Sal-like protein 2 (SALL2) in Homo sapiens

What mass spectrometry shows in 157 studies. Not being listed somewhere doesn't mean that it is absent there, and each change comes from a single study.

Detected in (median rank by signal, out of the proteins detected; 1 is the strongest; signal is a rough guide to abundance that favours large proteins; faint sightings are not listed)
- midbrain organoids  no. 62 of 2500 (1 study)
- cortical neurons  no. 75 of 2200 (1 study)
- NBL-S cells  no. 170 of 3900 (1 study)
- hESC-derived organoids  no. 260 of 7200 (1 study)
- kidney organoids  no. 240 of 3500 (1 study)
- ChiPS4 cells  no. 280 of 3900 (1 study)
- COR-L24 cells  no. 570 of 8500 (1 study)
- ALL-SIL cells  no. 360 of 3300 (1 study)
- neural stem cell spheroids  no. 370 of 2600 (1 study)
- NLF cells  no. 510 of 3600 (1 study)
- HSB-2 cells  no. 540 of 3300 (1 study)
- PEER cells  no. 550 of 3400 (1 study)
- CCRF-CEM cells  no. 580 of 3600 (1 study)
- LOUCY cells  no. 600 of 3600 (1 study)
- embryonic stem cells  no. 840 of 7100 (6 studies, 330 to 1900)
- induced pluripotent stem cells  no. 880 of 7000 (20 studies, middle half 520 to 1200)
- HPB-ALL cells  no. 640 of 3200 (1 study)
- H9 embryonic stem cells  no. 770 of 4600 (1 study)
- embryoid bodies  no. 970 of 7200 (1 study)
- TT cells  no. 1100 of 8100 (1 study)
- 2102Ep cells  no. 750 of 3200 (1 study)
- iPSC-derived cardiomyocyte differentiation culture  no. 980 of 4400 (1 study)
- SUP-T1 cells  no. 880 of 3100 (1 study)
- KYSE-270 cells  no. 1500 of 8300 (1 study)
- neural stem cells  no. 1700 of 8400 (2 studies, 480 to 2900)
- iPS cells  no. 1100 of 3400 (5 studies, 720 to 4000)
- pluripotent stem cells  no. 1500 of 5600 (1 study)
- iPSC-derived cardiomyocytes  no. 2000 of 8600 (2 studies, 1800 to 2200)
- neural progenitor cells  no. 1900 of 7300 (3 studies, 1200 to 2100)
- iPSC-derived cardiac cells  no. 1900 of 6800 (1 study)
- upper respiratory tract swabs (Homo sapiens with Severe acute respiratory syndrome coronavirus 2)  no. 830 of 1200 (1 study)
- diffuse intrinsic pontine glioma cells  no. 1200 of 2600 (1 study)
- iPSC-derived neuronal cells  no. 2200 of 7600 (1 study)
- foreskin fibroblasts  no. 2000 of 6000 (2 studies, 710 to 3200)
- NT2-D1 cells  no. 1900 of 4800 (1 study)
- telencephalic organoids  no. 2100 of 5900 (1 study)
- VCaP cells  no. 2400 of 7100 (1 study)
- iPSC-derived midbrain progenitor cells  no. 2500 of 6700 (1 study)
- trophectoderm-like cells  no. 2800 of 8600 (1 study)
- brainstem organoids  no. 1800 of 3000 (1 study)
- NT2 cells  no. 2500 of 6100 (2 studies, 1300 to 3800)
- stem cell-derived cerebral organoids  no. 2500 of 5600 (1 study)
- differentiated neural progenitor cells  no. 2600 of 5900 (1 study)
- cerebral organoids  no. 2600 of 5700 (6 studies, 140 to 4200)
- iPSC-derived neurons  no. 2800 of 6600 (3 studies, 610 to 2800)
- double-positive cells  no. 2800 of 5800 (1 study)
- iPSC-derived neural cells  no. 3700 of 8300 (1 study)
- induced neurons  no. 3500 of 7600 (3 studies, 530 to 5300)
- neurons  no. 3100 of 5800 (1 study)
- cortical organoids  no. 2900 of 4800 (1 study)
- germinal vesicle oocytes  no. 3300 of 6000 (1 study)
- 293T cells (Homo sapiens with Severe acute respiratory syndrome coronavirus 2)  no. 3800 of 7600 (1 study)
- 293T cells  no. 3900 of 7600 (1 study)
- Flp-In T-REx 293 cells  no. 4100 of 8300 (1 study)
- HEK293T cells  no. 3800 of 7300 (15 studies, middle half 2900 to 4900)
- stem cell-derived islets  no. 3200 of 4700 (1 study)
- HEK293 cells  no. 4000 of 7100 (14 studies, middle half 2600 to 5100)
- LGG275 astrocytoma cells  no. 3400 of 5300 (1 study)
- Huh7 cells (Homo sapiens with Severe acute respiratory syndrome coronavirus 2)  no. 4300 of 7600 (1 study)
- HMC3 cells  no. 4500 of 8200 (1 study)
- blastocyst  no. 4000 of 5800 (1 study)
- Huh7 cells  no. 4800 of 8200 (5 studies, 1200 to 6500)
- GSC456 glioblastoma stem cells  no. 4500 of 7000 (1 study)
- NB1 cells  no. 4500 of 6700 (1 study)
- SU.86.86 cells  no. 4900 of 7900 (1 study)
- HAP1 cells  no. 4700 of 7400 (6 studies, 740 to 5900)
- QBI-293 cells  no. 4600 of 7000 (1 study)
- Ishikawa cells  no. 4600 of 6800 (1 study)
- Huh7 cells (Homo sapiens with MERS coronavirus)  no. 4800 of 6900 (1 study)
- HEK293 Flp-In cells  no. 5300 of 8400 (1 study)
- SK-N-BE(2) cells  no. 5100 of 7600 (1 study)
- Merkel cell carcinoma xenograft tumor (Homo sapiens with Mus musculus)  no. 6100 of 11000 (1 study)
- 1321N1 cells  no. 6400 of 11000 (1 study)
- T-REx-293 cells  no. 6100 of 8900 (1 study)
- U2OS cells  no. 6100 of 8700 (1 study)
- ovarian tumor  no. 6200 of 8900 (1 study)
- SK-MEL-28 cells  no. 7200 of 11000 (1 study)

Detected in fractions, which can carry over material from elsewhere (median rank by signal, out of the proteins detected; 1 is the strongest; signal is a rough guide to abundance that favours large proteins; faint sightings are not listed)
- rhabdomyosarcoma cells, membranes  no. 630 of 4500 (1 study)
- Man-13 embryonic stem cells, culture medium  no. 610 of 2300 (1 study)

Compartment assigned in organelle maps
- nuclear body  HEK293 cells
- nucleus  iNeurons

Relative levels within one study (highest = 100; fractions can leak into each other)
- HCC1187 cells 100, LCC2 cells 71, BT-549 cells 70, MCF7 cells 70, down to HCC70 cells 23
- CAL-51 cells 100, MDA-MB-157 cells 44, HCC1143 cells 41, T47D cells 36, down to BT-20 cells 8
- cortical neurons 100, induced pluripotent stem cells 35
- induced pluripotent stem cells 100, embryoid bodies 66, foreskin fibroblasts 14
- induced pluripotent stem cells 100, HT-29 cells 11, RKO cells 6
- embryonic stem cells 100, embryoid bodies 88, foreskin fibroblasts 40
- embryonic stem cells 100, embryoid bodies 39, foreskin fibroblasts 37
- KARPAS-45 cells 100, RCH-ACV cells 83, MOLT-14 cells 77, A3 cells 73, down to MOLT-16 cells 6
- COR-L24 cells 100, TT cells 61, KYSE-270 cells 41, SU.86.86 cells 2
- induced pluripotent stem cells 100
- HEK293T cells 100, U2OS cells 40, RPE1 cells 20, HCT116 cells 5
- SNU-182 cells 100, SNU-387 cells 80, Huh7 cells 71, Hep3B cells 68, down to HepG2 cells 20
- fractions of neural stem cells: nucleus 100, whole 43, cytosol 33

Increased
- hypoxia (1% O2, 1 week) vs normoxia (21% O2) — human HEK293 wild-type cells — 1.6× (n=3)
- 8 uM Bortezomib (4 h) vs untreated, proliferative cells — human IMR90 lung fibroblasts — 1.5× (n=4)
- 8 uM Bortezomib (4 h) vs untreated, senescent cells — human IMR90 lung fibroblasts — 1.6× (n=4)
- 9 days of differentiation vs undifferentiated iPSCs — human iPSC-derived NGN2-induced glial-free excitatory neurons (igNeurons) differentiated from iPSCs — 3.6× (n=3)
- day 40 neurons vs undifferentiated iPSCs — human iPSC-derived NGN2-induced glial-free excitatory neurons (igNeurons) differentiated from iPSCs — 6.9× (n=3)
- iPSC 201B7 vs parental dermal fibroblasts — human induced pluripotent stem cells 201B7 vs human dermal fibroblasts HDF1388 in culture — quantified only in iPSC (n=3)
- CDS2 knockout vs control sgRNA — human K562 leukemia cells — 2.9× (n=4)
- neural progenitor cells vs pluripotent stem cells — neural progenitor cells differentiated from human induced pluripotent stem cells vs human induced pluripotent stem cells — 1.7× (n=6)
- day 3 vs day 0 of neuronal induction, 2D culture — human ReNcell neural stem cells differentiated into neurons — 2.3× (n=2)
- day 8 vs day 0 of neuronal induction, 2D culture — human ReNcell neural stem cells differentiated into neurons — 2.1× (n=2)
- day 3 vs day 0 of neuronal induction, 3D culture — human ReNcell neural stem cells differentiated into neurons — 1.7× (n=2)
- day 8 vs day 0 of neuronal induction, 3D culture — human ReNcell neural stem cells differentiated into neurons — 1.6× (n=2)
- day 18 vs day 0 of neuronal induction, 3D culture — human ReNcell neural stem cells differentiated into neurons — 1.5× (n=2)

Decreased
- day 25 vs day 0 of differentiation — human cerebral organoids derived from stem cells — 1.8× (n=4)
- day 43 vs day 0 of differentiation — human cerebral organoids derived from stem cells — 2.2× (n=4)
- day 70 vs day 0 of differentiation — human cerebral organoids derived from stem cells — 2.4× (n=4)
- day 120 vs day 0 of differentiation — human cerebral organoids derived from stem cells — 2.4× (n=4)
- doxycycline-induced EWSR1-FLI1 knockdown vs untreated — human CHLA-10 Ewing sarcoma cells with doxycycline-inducible EWSR1-FLI1 shRNA — 1.6× (n=3)
- cortical organoids (IDMA medium) vs undifferentiated iPSCs — 10-week cortical organoids differentiated from human induced pluripotent stem cells vs human induced pluripotent stem cells (UCLiOO017-A-1 line) — 360× (n=3)
- 14 days of differentiation (PBS) vs undifferentiated — human neural stem cells differentiated in culture for 14 days vs human neural stem cells in culture — 1.7× (n=3)
- embryoid bodies vs iPSCs — embryoid bodies differentiated from human hi12 iPSCs vs human hi12 induced pluripotent stem cells — 1.5× (n=3)
- embryoid body differentiation vs undifferentiated stem cells — embryoid bodies differentiated from human HS980 embryonic stem cells vs human HS980 embryonic stem cells — 2.6× (n=3)
- DAP5 shRNA knockdown vs non-targeting shRNA — human H9 embryonic stem cells grown on Matrigel after passage on mouse feeder fibroblasts — 1.6× (n=4)
- 5 µM FRB44 vs untreated — patient-derived GNS166 glioma stem cells cultured as adherent neural stem cell cultures — 1.8× (n=4)
- YRDC knockdown vs control knockdown, both in high threonine medium — human GSC456 glioblastoma stem cells — 1.6× (n=4)
- BI03058451 (1 µM, 24 h) vs DMSO — human HEK293 cells — 1.4× (n=3)
- cycloheximide (100 µg/ml, 24 h) vs DMSO — human HEK293 cells — 1.4× (n=3)
- CC-885 (1 µM, 24 h) vs DMSO — human HEK293 cells — 1.3× (n=3)
- MG132 vs DMSO in complete medium — human HEK293T cells — 1.6× (n=4)
- narciclasine (24 h) vs DMSO — human HMC3 microglial cells — 3.2× (n=3)
- Torin2 (24 h) vs DMSO — human HMC3 microglial cells — 2.2× (n=3)
- replicative senescent vs proliferative, both ATP-supplemented — NP-40-insoluble fraction of human IMR90 lung fibroblasts — 1.7× (n=4)
- induced hepatocytes vs iPSCs, both control — induced hepatocytes differentiated from human iPSCs in culture vs human induced pluripotent stem cells — 11× (n=5)
- Ngn2-induced neurons (18 days) vs hiPSCs — human hiPSC-derived Ngn2-induced neurons vs human hiPSCs — 9.7× (n=2)
- differentiation time point 10 vs time point 1 — human iPSC-derived NGN2-induced glutamatergic neurons — 4.5× (n=2)
- day 1 vs day 0 of neuronal differentiation — H9 human embryonic stem cells differentiating into induced neurons by NGN2 induction — 2.9× (n=2)
- day 2 vs day 0 of neuronal differentiation — H9 human embryonic stem cells differentiating into induced neurons by NGN2 induction — 7.8× (n=2)
- day 4 vs day 0 of neuronal differentiation — H9 human embryonic stem cells differentiating into induced neurons by NGN2 induction — 11× (n=2)
- day 6 vs day 0 of neuronal differentiation — H9 human embryonic stem cells differentiating into induced neurons by NGN2 induction — 11× (n=2); this study has 3 more such comparisons
- day 7 of neuronal induction vs undifferentiated iPSCs — human iPSC-derived cells carrying doxycycline-inducible NGN2, cultured feeder-free — 8.8× (n=3)
- day 14 of neuronal induction vs undifferentiated iPSCs — human iPSC-derived cells carrying doxycycline-inducible NGN2, cultured feeder-free — 3.8× (n=3)
- day 60 vs day 5 of maturation, wild type — human iPSC-derived cardiomyocytes — quantified only in WT day 5 (n=3)
- day 60 vs day 5 of maturation, cTnC D65A mutant — human iPSC-derived cardiomyocytes — 5× (n=3)
- day 17 of differentiation vs day 0 — human induced pluripotent stem cells differentiated into keratinocytes in culture — 44× (n=5)
- day 3 of neuronal differentiation vs undifferentiated iPSCs — human KOLF2.1J iPSCs differentiated into neurons in culture — 5.1× (n=5)
- day 7 of neuronal differentiation vs undifferentiated iPSCs — human KOLF2.1J iPSCs differentiated into neurons in culture — 16× (n=5)
- day 10 of neuronal differentiation vs undifferentiated iPSCs — human KOLF2.1J iPSCs differentiated into neurons in culture — 24× (n=5)
- day 14 of neuronal differentiation vs undifferentiated iPSCs — human KOLF2.1J iPSCs differentiated into neurons in culture — 31× (n=5); this study has 2 more such comparisons
- day 1 vs day 0 of doxycycline-induced NGN3 differentiation — human NGN3-inducible iPSC-derived neurons (NGN3m line) differentiated in culture — 3.2× (n=3)
- day 3 vs day 0 of doxycycline-induced NGN3 differentiation — human NGN3-inducible iPSC-derived neurons (NGN3m line) differentiated in culture — 9.8× (n=3)
- day 5 vs day 0 of doxycycline-induced NGN3 differentiation — human NGN3-inducible iPSC-derived neurons (NGN3m line) differentiated in culture — 9.8× (n=3)
- day 4 of differentiation vs day 0 iPSCs — human Ff-I01 iPSCs differentiated into hepatocyte-like cells in 2D culture — 4.2× (n=2)
- day 7 of differentiation vs day 0 iPSCs — human Ff-I01 iPSCs differentiated into hepatocyte-like cells in 2D culture — 4.5× (n=3)
- day 9 of differentiation vs day 0 iPSCs — human Ff-I01 iPSCs differentiated into hepatocyte-like cells in 2D culture — 7.5× (n=3)
- day 11 of differentiation vs day 0 iPSCs — human Ff-I01 iPSCs differentiated into hepatocyte-like cells in 2D culture — 8.5× (n=3); this study has 3 more such comparisons
- long-term estrogen-deprived (LTED) vs parental, both serum-starved and unstimulated — human MCF7 breast cancer cells — quantified only in parental 0 min (n=3)
- day 59 duct-like organoids vs day 13 pancreatic progenitors — pancreatic cells differentiated in vitro from human embryonic stem cell line HUES8 — 1.9× (n=3)
- 12 h after enzymatic dissociation vs undissociated monolayer — human induced pluripotent stem cell-derived retinal pigment epithelium monolayers — 1.6× (n=3)
- differentiated vs undifferentiated, wild type — human SH-SY5Y neuroblastoma cells — 1.8× (n=3)
- differentiation for 10 days vs undifferentiated, wild type — human SH-SY5Y neuroblastoma cells — 1.6× (n=3)
- 2% DMSO vs N2B27 medium without DMSO — human naive pluripotent stem cells differentiated in 2D culture toward trophectoderm — 1.8×
- Nutlin-3a (24 h) vs DMSO, in parental cells — human U2OS osteosarcoma cells — 1.7× (n=10)
- Nutlin-3a (24 h) vs DMSO, in RFX7 knock-out cells — human U2OS osteosarcoma cells — 1.6× (n=10)
- etoposide-resistant WERI-ETOR vs parental WERI-RB1 — human WERI-RB1 retinoblastoma cells — 1.6× (n=5)

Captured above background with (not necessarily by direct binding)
- ATP5A pull-down vs mitochondrial-targeted control, empty vector, DMSO — streptavidin pull-downs of mitochondrial fractions from human cultured cells expressing TurboID (BF) fusions — 2.3× (n=3)
- BirA*-FTO pull-down vs NLS-BirA* — streptavidin BioID pull-downs from human HEK293 T-REx Flp-In cells — 2.7× (n=4)
- METTL3-BirA* (C-terminal) pull-down vs BirA* alone — streptavidin BioID pull-downs from human HEK293 T-REx Flp-In cells — 6.1× (n=4)
- METTL3-BirA* (C-terminal) pull-down vs NLS-BirA* — streptavidin BioID pull-downs from human HEK293 T-REx Flp-In cells — 6.4× (n=4)
- BirA*-METTL3 (N-terminal) pull-down vs BirA* alone — streptavidin BioID pull-downs from human HEK293 T-REx Flp-In cells — 2.2× (n=4)
- BirA*-METTL3 (N-terminal) pull-down vs NLS-BirA* — streptavidin BioID pull-downs from human HEK293 T-REx Flp-In cells — 2.2× (n=4)
- anti-FLAG (FLAG-TCF7L1) pull-down vs IgG control — chromatin immunoprecipitates from doxycycline-induced human H9-TCF7L1 embryonic stem cells — 16× (n=3)
- GFP-METTL9 pull-down vs GFP alone — GFP-Trap pull-downs from human HEK-293 T-REx Flp-In cells — quantified only in GFP-METTL9 (n=3)
- wild-type iRhom2-3xHA pull-down vs GFP control — anti-HA immunoprecipitates from human HEK293 cells stably expressing GFP or HA-tagged mouse iRhom2 — quantified only in wild-type iRhom2 (n=3)
- APEX2-CFTR WT pull-down vs non-transfected cells — streptavidin pull-downs of biotinylated proteins from human HEK293 cells — quantified only in APEX2-CFTR WT (n=3)
- BioID2-RPA3 pull-down vs parental cells without bait, untreated — streptavidin pull-downs of biotinylated proteins from human HEK293 Flp-In T-REx cells — quantified only in RPA3 untreated (n=3)
- hydroxylamine-treated (S-palmitoylated protein enrichment) vs no hydroxylamine control — acyl-biotin exchange streptavidin pull-downs from human HEK293 cells — 7.9× (n=4)
- BirA*-LSD1 pull-down vs BirA*-NLS — streptavidin pull-downs from human HEK293T cells transiently expressing BirA* fusion proteins — 2.3× (n=3)
- BirA*-CoREST1 pull-down vs BirA*-NLS — streptavidin pull-downs from human HEK293T cells transiently expressing BirA* fusion proteins — 2× (n=3)
- BirA*-PHF21A pull-down vs BirA*-NLS — streptavidin pull-downs from human HEK293T cells transiently expressing BirA* fusion proteins — 3.6× (n=3)
- Strep-tagged ubiquitin pull-down vs empty beads — Strep-Tactin pull-downs from human HEK293T whole cell extract — 3.8× (n=3)
- GFP-TRIB2 pull-down vs GFP alone — anti-GFP pull-downs from human HEK293T cells transiently expressing GFP-fusion proteins — 23× (n=3)
- FAM134B BiCAP pull-down vs control vector pull-down, both with Torin 1 — anti-GFP BiCAP pull-downs from human HEK293T cells co-expressing V1 and V2 constructs — quantified only in FAM134B Torin (n=3)
- TRMT112-BirA* pull-down vs eGFP-BirA* — BioID streptavidin pull-downs from human HEK293T cells — 3.3× (n=5)
- MBD3-3xFLAG pull-down vs untagged control pull-down — anti-FLAG pull-downs from nuclear extract of human induced pluripotent stem cells — 160× (n=3)
- anti-GATA4 pull-down from wild-type vs GATA4-knockout cells — anti-GATA4 pull-downs from nuclear extracts of human iPSC-derived cardiac progenitors — 19× (n=3)

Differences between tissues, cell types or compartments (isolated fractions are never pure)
- DCX-YFP positive vs negative cells, time point 2 — FACS-sorted cells from human cerebral organoids carrying a DCX-YFP reporter — 2.7× higher (n=3)
- fibroblasts vs iPSCs — Homo sapiens — 6.8× lower (n=3)
- foreskin fibroblasts vs H9 embryonic stem cells — Homo sapiens — 2.5× lower (n=3)
- foreskin fibroblasts vs HS980 embryonic stem cells — Homo sapiens — 2.6× lower (n=3)
- HepG2 cells vs PH5CH hepatocytes — Homo sapiens — 2.7× lower (n=3)
- HT-29 cells vs iPSCs — Homo sapiens — 9.2× lower (n=3)
- HUVECs vs iPSCs — Homo sapiens — quantified only in iPSC (n=3)
- hiPS cells vs HEK293 cells, both carrying inducible KRAB-dCas9 — Homo sapiens — 16× higher (n=3)
- nucleus vs whole cell input — human neural stem cells — 2.3× higher (n=4)
- nucleus vs cytosol — human neural stem cells — 2.8× higher (n=4)
- hSYN1::dTomato+ neurons vs SOX2::EGFP+ progenitors at day 40 — Homo sapiens — 2.1× lower (n=3)
- hSYN1::dTomato+ neurons vs SOX2::EGFP+ progenitors at day 60 — Homo sapiens — 2.7× lower (n=3)
- hSYN1::dTomato+ neurons vs SOX2::EGFP+ progenitors at day 90 — Homo sapiens — 2× lower (n=3)
- hSYN1::dTomato+ neurons vs SOX2::EGFP+ progenitors at day 120 — Homo sapiens — 2× lower (n=3)
- RKO cells vs iPSCs — Homo sapiens — 17× lower (n=3)

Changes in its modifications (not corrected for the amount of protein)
- K402 acetylation (Q9Y467): HDAC3 knockout with catalytically inactive HDAC3 vs wild type — human HAP1 cells — 2.1× higher (n=3)
- K698 acetylation (Q9Y467): HDAC3 knockout with catalytically inactive HDAC3 vs wild type — human HAP1 cells — 2× higher (n=3)
- K794 acetylation (Q9Y467): MS-275 (3 µM, 24 h) vs untreated — human HAP1 cells — 1.3× lower (n=3)
- S121 phosphorylation (Q9Y467): 4 days vs 0 min of differentiation — human pluripotent stem cells differentiating into cerebral organoids — 1.5× higher (n=4)
- S222 phosphorylation (Q9Y467): 10% serum (10 min) vs untreated — human BT-474 cells — 9.8× higher (n=4)
- S222 phosphorylation (Q9Y467): 10% serum (10 min) vs untreated — human cardiac myocytes (HCM) in culture — 5.3× higher (n=4)
- S222 phosphorylation (Q9Y467): 10% serum (10 min) vs untreated — human MIA PaCa-2 cells — 1.7× higher (n=4)
- S222 phosphorylation (Q9Y467): 10% serum (10 min) vs untreated — human ML-1 cells — 2.1× higher (n=4)
- S243 phosphorylation (Q9Y467): long-term estrogen-deprived (LTED) vs parental, both serum-starved and unstimulated — human MCF7 breast cancer cells — 10× lower (n=3)
- S790 phosphorylation (Q9Y467): 4 days vs 0 min of differentiation — human pluripotent stem cells differentiating into cerebral organoids — 1.6× higher (n=4)
- S802 phosphorylation (Q9Y467): activation for 15 min vs unstimulated — human Jurkat T cells — 2.3× lower (n=3)
- S806 phosphorylation (Q9Y467): DYRK1A(WT)-SFB overexpression vs parental — human RPE-1 retinal pigment epithelial cells — 1.4× lower (n=4)
- S874 phosphorylation (Q9Y467): 8 days vs 0 min of differentiation — human pluripotent stem cells differentiating into cerebral organoids — 1.5× lower (n=4)